## coxL1 Aerobic-type carbon monoxide dehydrogenase homolog, large subunit, Cupriavidus necator

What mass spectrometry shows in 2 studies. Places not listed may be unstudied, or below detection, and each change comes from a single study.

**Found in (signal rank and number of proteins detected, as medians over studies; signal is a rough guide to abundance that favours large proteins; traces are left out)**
cultured cells — rank 220 of 3100 (2 studies, 110 to 330)

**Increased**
5% CO2 vs 0.05% CO2 [Cupriavidus necator H16 strain 2071 autotrophic cultures]: 4.8x (n=3)

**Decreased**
dilution rate 0.25 per h vs 0.05 per h, both fructose-limited [Cupriavidus necator H16 cells from substrate-limited chemostats]: 3.8x (n=4)